Uncharacterized protein YKL187C (YKL187C) in Saccharomyces cerevisiae

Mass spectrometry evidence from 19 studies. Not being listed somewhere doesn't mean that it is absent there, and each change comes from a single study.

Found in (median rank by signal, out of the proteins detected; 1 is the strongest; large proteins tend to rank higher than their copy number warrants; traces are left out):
cultured cells [rank 2200 of 3900 (14 studies, middle half 1300 to 2600)]

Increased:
whi2 deletion vs wild type — Saccharomyces cerevisiae P1 strain colonies grown 4 days on GMA medium — 1.5x (n=3)
Zeocin vs untreated, in wild-type cells — whole-cell extract of alpha-factor G1-arrested Saccharomyces cerevisiae cells — 1.4x (n=3)
2 h glycerol at 37°C vs glucose, wild type — Saccharomyces cerevisiae BY4741 cells — 22x (n=4)
oleate vs glucose as carbon source — whole cells of Saccharomyces cerevisiae strain BY4741 — quantified only in oleate (n=4)

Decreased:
nitrogen limitation (C/N 30) vs carbon limitation — Saccharomyces cerevisiae chemostat cultures at dilution rate 0.2 per hour — 22x (n=2)
nitrogen limitation (C/N 50) vs carbon limitation — Saccharomyces cerevisiae chemostat cultures at dilution rate 0.2 per hour — 43x (n=2)
nitrogen limitation (C/N 115) vs carbon limitation — Saccharomyces cerevisiae chemostat cultures at dilution rate 0.2 per hour — 36x (n=2)
two-compartment scale-down system with glucose gradients vs single well-mixed chemostat — glucose-limited chemostat cultures of Saccharomyces cerevisiae CEN.PK113-7D — 2.7x (n=18)
Hsf1 depletion with Msn2/Msn4 deletion vs control strain, at 25 °C — Saccharomyces cerevisiae anchor-away strain cells — 5.9x (n=3)
2 h recovery vs YPE growth, wild type — Saccharomyces cerevisiae cells — 1.9x (n=3)